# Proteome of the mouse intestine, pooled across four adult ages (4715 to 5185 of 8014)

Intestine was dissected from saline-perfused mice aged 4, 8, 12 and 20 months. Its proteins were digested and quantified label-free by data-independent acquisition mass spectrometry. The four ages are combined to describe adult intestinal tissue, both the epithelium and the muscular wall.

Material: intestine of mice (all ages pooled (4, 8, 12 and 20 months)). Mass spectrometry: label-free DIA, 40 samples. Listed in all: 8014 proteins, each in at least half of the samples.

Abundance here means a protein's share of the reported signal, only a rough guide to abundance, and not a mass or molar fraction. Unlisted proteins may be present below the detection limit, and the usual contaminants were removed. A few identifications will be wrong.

- Tmem245 [B1AZA5] [11 ppm]
- Mthfsl [L7N466] [11 ppm]
- Nelfe [P19426] [11 ppm]
- Tarbp2 [P97473] [11 ppm]
- Ankrd46 [Q8BTZ5] [11 ppm]
- Rad50 [P70388] [11 ppm]
- Inpp5d [Q9ES52] [11 ppm]
- Pdk1 [Q8BFP9] [11 ppm]
- Aamp [J3QN89] [11 ppm]
- Trim12c [D3Z3L3] [11 ppm]
- Mrfap1 [Q9CQL7] [11 ppm]
- Gnai1 [B2RSH2] [11 ppm]
- Sh2d4a [Q9D7V1] [11 ppm]
- Smim8 [Q9CQQ0] [11 ppm]
- Esam [Q925F2] [11 ppm]
- Ranbp10 [Q6VN19] [11 ppm]
- Pnkd [Q69ZP3] [11 ppm]
- Dop1b [Q3UHQ6] [11 ppm]
- Tab1 [Q8CF89] [11 ppm]
- Commd4 [Q9CQ02] [11 ppm]
- Napsa [O09043] [11 ppm]
- Ncf1 [Q09014] [11 ppm]
- Stxbp5 [Q8K400] [11 ppm]
- Itsn1 [Q9Z0R4] [11 ppm]
- Ankmy2 [Q3TPE9] [11 ppm]
- Bloc1s4 [Q8VED2] [11 ppm]
- Exog [Q8C163] [11 ppm]
- Tfip11 [Q9ERA6] [11 ppm]
- Nrp1 [P97333] [11 ppm]
- Mlycd [Q99J39] [11 ppm]
- Alkbh3 [Q8K1E6] [11 ppm]
- Gcc1 [Q9D4H2] [11 ppm]
- Cc2d1b [Q8BRN9] [11 ppm]
- Tktl2 [Q9D4D4] [11 ppm]
- Dido1 [Q8C9B9] [11 ppm]
- Tamm41 [Q3TUH1] [11 ppm]
- Dpysl5 [Q9EQF6] [11 ppm]
- Rab43 [Q8CG50] [11 ppm]
- Htt [P42859] [11 ppm]
- Nudt3 [Q9JI46] [11 ppm]
- Pnpla2 [Q8BJ56] [11 ppm]
- Vps50 [Q8CI71] [11 ppm]
- Cadm3 [Q99N28] [11 ppm]
- Lmtk2 [Q3TYD6] [11 ppm]
- Pptc7 [Q6NVE9] [11 ppm]
- Ndel1 [Q9ERR1] [11 ppm]
- Dbr1 [Q923B1] [11 ppm]
- 9530053A07Rik [E9PVG8] [11 ppm]
- Slc39a4 [Q78IQ7] [11 ppm]
- Sqstm1 [Q64337] [11 ppm]
- Rcsd1 [Q3UZA1] [11 ppm]
- Abhd3 [Q91ZH7] [11 ppm]
- Strbp [Q91WM1] [11 ppm]
- Ccdc186 [Q8C9S4] [11 ppm]
- Tmem41b [Q8K1A5] [11 ppm]
- Mocs1 [Q5RKZ7] [11 ppm]
- Il18 [P70380] [11 ppm]
- Eif1ad [Q3THJ3] [11 ppm]
- Trim21 [Q62191] [11 ppm]
- A1bg [Q19LI2] [11 ppm]
- Vcan [Q62059] [11 ppm]
- Thoc3 [Q8VE80] [11 ppm]
- Mtif3 [Q9CZD5] [11 ppm]
- Fgfr1op2 [Q9CRA9] [11 ppm]
- Urb1 [Q571H0] [11 ppm]
- Inpp5b [Q8K337] [11 ppm]
- Rnf14 [Q9JI90] [11 ppm]
- Utp3 [Q9JI13] [11 ppm]
- Acot4 [Q8BWN8] [11 ppm]
- Gimap7 [Q8R379] [11 ppm]
- Pofut2 [Q8VHI3] [11 ppm]
- Fmr1 [P35922] [11 ppm]
- Bpifb9a [Q80XI7] [11 ppm]
- Nes [Q6P5H2] [11 ppm]
- Fxr2 [Q9WVR4] [11 ppm]
- 1700025G04Rik [A0A0A0MQF7] [11 ppm]
- Heatr5a [Q5PRF0] [11 ppm]
- Dhx29 [Q6PGC1] [11 ppm]
- Tsen34 [Q8BMZ5] [11 ppm]
- Epn2 [Q8CHU3] [11 ppm]
- Wdr36 [Q3TA68] [10 ppm]
- Mier1 [Q5UAK0] [10 ppm]
- Fbxl8 [Q8CIG9] [10 ppm]
- Dtd2 [Q8BHA3] [10 ppm]
- Qki [Q9QYS9] [10 ppm]
- Mphosph10 [Q810V0] [10 ppm]
- Naa40 [Q8VE10] [10 ppm]
- Efr3a [Q8BG67] [10 ppm]
- Kcmf1 [Q80UY2] [10 ppm]
- Fbn2 [Q61555] [10 ppm]
- Nt5c3b [Q3UFY7] [10 ppm]
- Cdk12 [Q14AX6] [10 ppm]
- Kiaa2013 [Q91X21] [10 ppm]
- Tprn [A2AI08] [10 ppm]
- Nemf [Q8CCP0] [10 ppm]
- Xylb [Q3TNA1] [10 ppm]
- Ilkap [Q8R0F6] [10 ppm]
- Pex6 [Q99LC9] [10 ppm]
- Rngtt [O55236] [10 ppm]
- Clcn2 [Q9R0A1] [10 ppm]
- Dym [Q8CHY3] [10 ppm]
- Adnp [Q9Z103] [10 ppm]
- Nadk [P58058] [10 ppm]
- Mgat4c [Q9D306] [10 ppm]
- Sumf1 [Q8R0F3] [10 ppm]
- Elovl7 [Q9D2Y9] [10 ppm]
- Lrch1 [P62046] [10 ppm]
- Ubr5 [Q80TP3] [10 ppm]
- Usp3 [Q91W36] [10 ppm]
- Ptcd2 [Q8R3K3] [10 ppm]
- Kti12 [Q9D1R2] [10 ppm]
- Cyp2c66 [Q5GLZ0] [10 ppm]
- Syngr3 [Q8R191] [10 ppm]
- Wdr26 [Q8C6G8] [10 ppm]
- Pcyox1l [Q8C7K6] [10 ppm]
- Parn [Q8VDG3] [10 ppm]
- Oxnad1 [Q8VE38] [10 ppm]
- Pcdh1 [F7BJK1] [10 ppm]
- Rps6ka4 [Q9Z2B9] [10 ppm]
- Sardh [Q99LB7] [10 ppm]
- Tmprss15 [P97435] [10 ppm]
- Ddx47 [Q9CWX9] [10 ppm]
- Washc5 [Q8C2E7] [10 ppm]
- Trip6 [Q9Z1Y4] [10 ppm]
- Pals1 [Q9JLB2] [10 ppm]
- Nabp2 [Q8R2Y9] [10 ppm]
- Trmt2a [Q8BNV1] [10 ppm]
- Zc3h4 [Q6ZPZ3] [10 ppm]
- Abcg8 [Q9DBM0] [10 ppm]
- Tmem59 [Q9QY73] [10 ppm]
- Pycr1 [Q922W5] [10 ppm]
- Rfc5 [Q9D0F6] [10 ppm]
- Snta1 [Q61234] [10 ppm]
- Mospd2 [Q9CWP6] [10 ppm]
- Iyd [Q9DCX8] [10 ppm]
- Hgh1 [Q8C3I8] [10 ppm]
- Atg4b [Q8BGE6] [10 ppm]
- Ncapg [E9PWG6] [10 ppm]
- Fah [P35505] [10 ppm]
- Dhx30 [Q99PU8] [10 ppm]
- Mtmr9 [Q9Z2D0] [10 ppm]
- Cdk9 [Q99J95] [10 ppm]
- Q8K039 – Uncharacterized protein KIAA1143 homolog [10 ppm]
- Erg28 [Q9ERY9] [10 ppm]
- Slc31a1 [Q8K211] [10 ppm]
- Scg3 [P47867] [10 ppm]
- Wdr12 [Q9JJA4] [10 ppm]
- Pomp [Q9CQT5] [10 ppm]
- Pxdn [Q3UQ28] [10 ppm]
- Aebp1 [Q640N1] [10 ppm]
- Qrsl1 [Q9CZN8] [10 ppm]
- Sumf2 [Q8BPG6] [10 ppm]
- Gap43 [P06837] [10 ppm]
- Atad2b [E9Q166] [10 ppm]
- Abcf3 [Q8K268] [10 ppm]
- Dus3l [Q91XI1] [10 ppm]
- Vps26c [O35075] [10 ppm]
- Nfxl1 [E9Q8I7] [10 ppm]
- Znf598 [Q80YR4] [10 ppm]
- Fmnl1 [Q9JL26] [10 ppm]
- Ccz1 [Q8C1Y8] [10 ppm]
- Rabep1 [O35551] [9.9 ppm]
- Kyat1 [Q8BTY1] [9.9 ppm]
- Mfge8 [P21956] [9.9 ppm]
- Azgp1 [Q64726] [9.9 ppm]
- Cfap20 [Q8BTU1] [9.9 ppm]
- Slc30a7 [Q9JKN1] [9.9 ppm]
- Cdc23 [Q8BGZ4] [9.9 ppm]
- Cep170b [Q80U49] [9.9 ppm]
- Dnajb2 [Q9QYI5] [9.9 ppm]
- Iglc2 [P01844] [9.9 ppm]
- Galnt5 [Q8C102] [9.9 ppm]
- Mtmr6 [Q8VE11] [9.9 ppm]
- Rbm4 [Q8C7Q4] [9.9 ppm]
- Stat2 [Q9WVL2] [9.9 ppm]
- Chkb [O55229] [9.9 ppm]
- Styk1 [Q6J9G1] [9.8 ppm]
- Sting1 [Q3TBT3] [9.8 ppm]
- Brd3 [Q8K2F0] [9.8 ppm]
- Ctcf [Q61164] [9.8 ppm]
- Washc2 [Q6PGL7] [9.8 ppm]
- Tns2 [Q8CGB6] [9.8 ppm]
- Znfx1 [Q8R151] [9.8 ppm]
- Ago1 [Q8CJG1] [9.8 ppm]
- Elovl1 [Q9JLJ5] [9.8 ppm]
- Igkv12-41 [P01635] [9.8 ppm]
- Stx18 [Q8VDS8] [9.8 ppm]
- Kdm3b [Q6ZPY7] [9.7 ppm]
- Kif21a [Q9QXL2] [9.7 ppm]
- Cd5l [Q9QWK4] [9.7 ppm]
- Sap130 [Q8BIH0] [9.7 ppm]
- Nacc1 [Q7TSZ8] [9.7 ppm]
- Nhp2 [Q9CRB2] [9.7 ppm]
- Mpeg1 [A1L314] [9.7 ppm]
- Mertk [Q60805] [9.7 ppm]
- Bltp3b [A2RSJ4] [9.7 ppm]
- Rnf121 [Q8R1Z9] [9.7 ppm]
- Slc36a1 [Q8K4D3] [9.7 ppm]
- Polr3f [Q921X6] [9.6 ppm]
- Pold3 [Q9EQ28] [9.6 ppm]
- Fnbp4 [Q6ZQ03] [9.6 ppm]
- Ifi204 [P0DOV2] [9.6 ppm]
- Adss1 [P28650] [9.6 ppm]
- Inmt [P40936] [9.6 ppm]
- Dynlt3 [P56387] [9.6 ppm]
- Rnaseh2a [Q9CWY8] [9.6 ppm]
- Zfand1 [Q8BFR6] [9.6 ppm]
- Slc5a8 [Q8BYF6] [9.6 ppm]
- Chmp7 [Q8R1T1] [9.6 ppm]
- Trp53i11 [Q4QQM4] [9.6 ppm]
- St3gal6 [Q8VIB3] [9.6 ppm]
- Arhgap5 [P97393] [9.6 ppm]
- Rpp30 [O88796] [9.6 ppm]
- Atp1b2 [P14231] [9.6 ppm]
- Itgb5 [O70309] [9.6 ppm]
- Ankrd49 [Q8VE42] [9.6 ppm]
- Chid1 [Q922Q9] [9.6 ppm]
- Mlf2 [Q99KX1] [9.6 ppm]
- Scyl1 [Q9EQC5] [9.5 ppm]
- Tle5 [P63002] [9.5 ppm]
- Satb2 [Q8VI24] [9.5 ppm]
- Ints12 [Q9D168] [9.5 ppm]
- Slc16a10 [Q3U9N9] [9.5 ppm]
- Tbc1d1 [Q60949] [9.5 ppm]
- Bop1 [P97452] [9.5 ppm]
- Pmvk [Q9D1G2] [9.5 ppm]
- Ighv5-16 [A0A075B5R0] [9.5 ppm]
- Arsb [P50429] [9.5 ppm]
- Cnih1 [O35372] [9.5 ppm]
- Hnmt [Q91VF2] [9.5 ppm]
- Lgals8 [Q9JL15] [9.5 ppm]
- Tmod2 [Q9JKK7] [9.5 ppm]
- Sms [P97355] [9.5 ppm]
- Dnaaf5 [B9EJR8] [9.5 ppm]
- Fzd5 [Q9EQD0] [9.5 ppm]
- Kif1b [Q60575] [9.5 ppm]
- Ncbp3 [Q8BZR9] [9.5 ppm]
- Gnmt [Q9QXF8] [9.5 ppm]
- Cdk6 [Q64261] [9.5 ppm]
- Tmed1 [Q3V009] [9.5 ppm]
- Hax1 [O35387] [9.4 ppm]
- Naalad2 [Q9CZR2] [9.4 ppm]
- Ube2o [Q6ZPJ3] [9.4 ppm]
- Enpp5 [Q9EQG7] [9.4 ppm]
- Cdkn2c [Q60772] [9.4 ppm]
- Col5a3 [Q9JLI2] [9.4 ppm]
- Txnl4a [P83877] [9.4 ppm]
- Pacsin3 [Q99JB8] [9.4 ppm]
- Shoc2 [O88520] [9.4 ppm]
- Mrtfb [P59759] [9.4 ppm]
- Anapc13 [Q8R034] [9.4 ppm]
- Rdh13 [Q8CEE7] [9.4 ppm]
- Ptk6 [Q64434] [9.4 ppm]
- Med30 [Q9CQI9] [9.3 ppm]
- Slco2a1 [Q9EPT5] [9.3 ppm]
- Ctif [Q6PEE2] [9.3 ppm]
- Pum3 [Q8BKS9] [9.3 ppm]
- Ate1 [Q9Z2A5] [9.3 ppm]
- Exosc5 [Q9CRA8] [9.3 ppm]
- S100a1 [P56565] [9.3 ppm]
- Clasp2 [Q8BRT1] [9.3 ppm]
- Usp25 [P57080] [9.3 ppm]
- Fam91a1 [Q3UVG3] [9.3 ppm]
- Smpd4 [Q6ZPR5] [9.3 ppm]
- Tmem119 [Q8R138] [9.3 ppm]
- Dip2a [Q8BWT5] [9.3 ppm]
- Alkbh6 [Q8K2U2] [9.3 ppm]
- Dgka [O88673] [9.3 ppm]
- Tmem135 [Q9CYV5] [9.3 ppm]
- Pecam1 [Q08481] [9.3 ppm]
- Gab1 [Q9QYY0] [9.3 ppm]
- Hdac10 [Q6P3E7] [9.3 ppm]
- H2-Q10 [P01898] [9.2 ppm]
- Dtnbp1 [Q91WZ8] [9.2 ppm]
- Arap1 [Q4LDD4] [9.2 ppm]
- Rnf113a2 [Q14B01] [9.2 ppm]
- Chchd10 [Q7TNL9] [9.2 ppm]
- Grtp1 [Q9D3N8] [9.2 ppm]
- Inpp5k [Q8C5L6] [9.2 ppm]
- Was [P70315] [9.2 ppm]
- Fads2 [Q9Z0R9] [9.2 ppm]
- Eng [Q63961] [9.2 ppm]
- Mpp7 [Q8BVD5] [9.2 ppm]
- Rnf185 [Q91YT2] [9.2 ppm]
- Hpf1 [Q8CFE2] [9.2 ppm]
- Pdcl [Q9DBX2] [9.2 ppm]
- Cpne2 [P59108] [9.2 ppm]
- Scn10a [Q6QIY3] [9.2 ppm]
- Scaf8 [Q6DID3] [9.2 ppm]
- Vps13c [Q8BX70] [9.2 ppm]
- Elp2 [Q91WG4] [9.1 ppm]
- Sipa1l1 [Q8C0T5] [9.1 ppm]
- Pla2g1b [Q9Z0Y2] [9.1 ppm]
- Cyria [Q8BHZ0] [9.1 ppm]
- Ash2l [Q91X20] [9.1 ppm]
- Zc2hc1a [Q8BJH1] [9.1 ppm]
- Akt2 [Q60823] [9.1 ppm]
- Mfn2 [Q80U63] [9.1 ppm]
- Arl8a [Q8VEH3] [9.1 ppm]
- Ipo11 [Q8K2V6] [9.1 ppm]
- Bid [P70444] [9.1 ppm]
- Map3k2 [Q61083] [9.1 ppm]
- Atpaf2 [Q91YY4] [9.1 ppm]
- Stab1 [Q8R4Y4] [9.1 ppm]
- Gskip [Q8BGR8] [9.1 ppm]
- Tprkb [Q8QZZ7] [9.1 ppm]
- Ythdf1 [P59326] [9.1 ppm]
- Med29 [Q9DB91] [9.1 ppm]
- Rnaseh2b [Q80ZV0] [9.1 ppm]
- Tspan14 [Q8QZY6] [9.1 ppm]
- Ylpm1 [Q9R0I7] [9 ppm]
- Tmem167b [Q80X45] [9 ppm]
- Rgs3 [Q9DC04] [9 ppm]
- Arl5a [Q80ZU0] [9 ppm]
- Pip4p1 [Q3TWL2] [9 ppm]
- Q9CPS8 – Small membrane A-kinase anchor protein [9 ppm]
- Asap2 [Q7SIG6] [9 ppm]
- Pet117 [P0DJF2] [9 ppm]
- Tnrc6b [Q8BKI2] [9 ppm]
- Mt2 [P02798] [9 ppm]
- Q9CRC3 – UPF0235 protein C15orf40 homolog [9 ppm]
- Ppwd1 [Q8CEC6] [9 ppm]
- Rasl10b [Q5SSG5] [9 ppm]
- Tatdn1 [Q6P8M1] [9 ppm]
- Ubp1 [Q811S7] [9 ppm]
- Galnt10 [Q6P9S7] [9 ppm]
- Rprd2 [Q6NXI6] [8.9 ppm]
- Qtrt1 [Q9JMA2] [8.9 ppm]
- Samd9l [Q69Z37] [8.9 ppm]
- Rab3ip [Q68EF0] [8.9 ppm]
- Spns1 [Q8R0G7] [8.9 ppm]
- Eed [Q921E6] [8.9 ppm]
- Tmem126b [Q9D1R1] [8.9 ppm]
- Gla [P51569] [8.9 ppm]
- Gal3st2 [Q6XQH0] [8.9 ppm]
- Eloa [Q8CB77] [8.9 ppm]
- Bicd2 [Q921C5] [8.9 ppm]
- Thoc5 [Q8BKT7] [8.9 ppm]
- Vars2 [Q3U2A8] [8.9 ppm]
- Tmc5 [Q32NZ6] [8.9 ppm]
- Zc3hav1 [D3Z5I1] [8.9 ppm]
- Cpsf3 [Q9QXK7] [8.9 ppm]
- Ncf2 [O70145] [8.9 ppm]
- Vdr [P48281] [8.9 ppm]
- Rhod [P97348] [8.9 ppm]
- Ppil3 [Q9D6L8] [8.8 ppm]
- Xab2 [Q9DCD2] [8.8 ppm]
- Pex3 [Q9QXY9] [8.8 ppm]
- Mettl1 [Q9Z120] [8.8 ppm]
- Pgpep1 [Q9ESW8] [8.8 ppm]
- Stn1 [Q8K2X3] [8.8 ppm]
- Gprin3 [Q8BWS5] [8.8 ppm]
- Ncor1 [Q60974] [8.8 ppm]
- Tmigd1 [Q9D7L8] [8.8 ppm]
- Ndufaf1 [Q9CWX2] [8.8 ppm]
- Hsd17b7 [O88736] [8.8 ppm]
- Mea1 [Q64327] [8.8 ppm]
- Saa1 [P05366] [8.8 ppm]
- Clp1 [Q99LI9] [8.8 ppm]
- Fam107b [Q3TGF2] [8.8 ppm]
- Cd14 [P10810] [8.8 ppm]
- Ccl9 [P51670] [8.8 ppm]
- Hacd2 [Q9D3B1] [8.8 ppm]
- Tmtc3 [Q8BRH0] [8.7 ppm]
- Muc5b [E9Q5I3] [8.7 ppm]
- Abitram [Q80ZQ9] [8.7 ppm]
- Pex11b [Q9Z210] [8.7 ppm]
- Armc6 [Q8BNU0] [8.7 ppm]
- Col3a1 [P08121] [8.7 ppm]
- Afg3l1 [Q920A7] [8.7 ppm]
- Upf2 [A2AT37] [8.7 ppm]
- Znf22 [Q9ERU3] [8.7 ppm]
- Tomm40l [Q9CZR3] [8.7 ppm]
- Pelo [Q80X73] [8.7 ppm]
- Dvl3 [Q61062] [8.7 ppm]
- Pltp [P55065] [8.7 ppm]
- Tbce [Q8CIV8] [8.7 ppm]
- Meaf6 [Q2VPQ9] [8.7 ppm]
- Gpld1 [O70362] [8.7 ppm]
- Ltn1 [Q6A009] [8.7 ppm]
- Lpin3 [Q99PI4] [8.7 ppm]
- Lpxn [Q99N69] [8.7 ppm]
- Smoc2 [Q8CD91] [8.7 ppm]
- Prkci [Q62074] [8.7 ppm]
- Ptpn9 [O35239] [8.7 ppm]
- Tmem230 [Q8CIB6] [8.7 ppm]
- Clcn3 [P51791] [8.7 ppm]
- Fez2 [Q6TYB5] [8.7 ppm]
- Sash3 [Q8K352] [8.7 ppm]
- Clec2h [Q8C1T8] [8.6 ppm]
- Trmt1l [A2RSY6] [8.6 ppm]
- Unc93b1 [Q8VCW4] [8.6 ppm]
- Vps37a [Q8CHS8] [8.6 ppm]
- Mlxipl [Q99MZ3] [8.6 ppm]
- Hspa12b [Q9CZJ2] [8.6 ppm]
- Plcxd2 [B2RXA1] [8.6 ppm]
- Sntg2 [Q925E0] [8.6 ppm]
- Gtf2e2 [Q9D902] [8.6 ppm]
- Slc9a8 [Q8R4D1] [8.6 ppm]
- Pggt1b [Q8BUY9] [8.6 ppm]
- Fzd7 [Q61090] [8.6 ppm]
- Capn5 [O08688] [8.6 ppm]
- Cuedc1 [Q8R3V6] [8.6 ppm]
- Clec3b [P43025] [8.6 ppm]
- Pik3c3 [Q6PF93] [8.6 ppm]
- Tbc1d22a [Q8R5A6] [8.6 ppm]
- Utp15 [Q8C7V3] [8.6 ppm]
- Esrra [O08580] [8.6 ppm]
- Mrps10 [Q80ZK0] [8.5 ppm]
- Hmg20a [Q9DC33] [8.5 ppm]
- Bysl [O54825] [8.5 ppm]
- Gbe1 [Q9D6Y9] [8.5 ppm]
- Bet1l [O35153] [8.5 ppm]
- Rfc3 [Q8R323] [8.5 ppm]
- Ubr2 [Q6WKZ8] [8.5 ppm]
- Ceacam18 [Q9D871] [8.5 ppm]
- Dnajc17 [Q91WT4] [8.5 ppm]
- Arhgap45 [Q3TBD2] [8.5 ppm]
- Lrrc20 [Q8CI70] [8.5 ppm]
- Alox5 [P48999] [8.5 ppm]
- Sgpp1 [Q9JI99] [8.5 ppm]
- Kif1c [O35071] [8.5 ppm]
- Pold2 [O35654] [8.5 ppm]
- Larp1b [A0A0A6YWC2] [8.5 ppm]
- Dao [P18894] [8.5 ppm]
- Sqle [P52019] [8.5 ppm]
- Mtr [A6H5Y3] [8.4 ppm]
- Cubn [Q9JLB4] [8.4 ppm]
- Mrpl20 [Q9CQL4] [8.4 ppm]
- Cnst [Q8CBC4] [8.4 ppm]
- Uqcc3 [Q8K2T4] [8.4 ppm]
- Pdzd8 [B9EJ80] [8.4 ppm]
- Rbms1 [Q91W59] [8.4 ppm]
- Serpina1c [Q00896] [8.4 ppm]
- Trim16 [Q99PP9] [8.4 ppm]
- Ftsj3 [Q9DBE9] [8.4 ppm]
- Cdh11 [P55288] [8.4 ppm]
- Rfc1 [P35601] [8.4 ppm]
- Bod1l [E9Q6J5] [8.4 ppm]
- Ighv1-26 [A0A075B5V0] [8.4 ppm]
- Sumo3 [Q9Z172] [8.4 ppm]
- Ccdc85c [E9Q6B2] [8.4 ppm]
- Fam83b [Q0VBM2] [8.4 ppm]
- Lias [Q99M04] [8.4 ppm]
- Timm21 [Q8CCM6] [8.3 ppm]
- S100a14 [Q9D2Q8] [8.3 ppm]
- Phax [Q9JJT9] [8.3 ppm]
- Yif1b [Q9CX30] [8.3 ppm]
- Nosip [Q9D6T0] [8.3 ppm]
- Mlx [O08609] [8.3 ppm]
- Alg9 [Q8VDI9] [8.3 ppm]
- Tceal5 [Q8CCT4] [8.3 ppm]
- Ca12 [Q8CI85] [8.3 ppm]
- Csnk1g3 [Q8C4X2] [8.3 ppm]
- Prom1 [O54990] [8.3 ppm]
- Vps35l [Q8BWQ6] [8.3 ppm]
- Acnat1 [A2AKK5] [8.3 ppm]
- Pigb [Q9JJQ0] [8.3 ppm]
- Rptor [Q8K4Q0] [8.3 ppm]
- Mrpl10 [Q3TBW2] [8.3 ppm]
- Popdc2 [Q9ES82] [8.3 ppm]
- Icoslg [Q9JHJ8] [8.2 ppm]
- Pdp1 [Q3UV70] [8.2 ppm]
- Szrd1 [Q6NXN1] [8.2 ppm]
- Ttc27 [Q8CD92] [8.2 ppm]
- Pigo [Q9JJI6] [8.2 ppm]
- Adck5 [Q80V03] [8.2 ppm]
- Gatm [Q9D964] [8.2 ppm]
- Kdm2a [P59997] [8.2 ppm]
- Abi3bp [A0A338P6S8] [8.2 ppm]
- Cdc40 [Q9DC48] [8.2 ppm]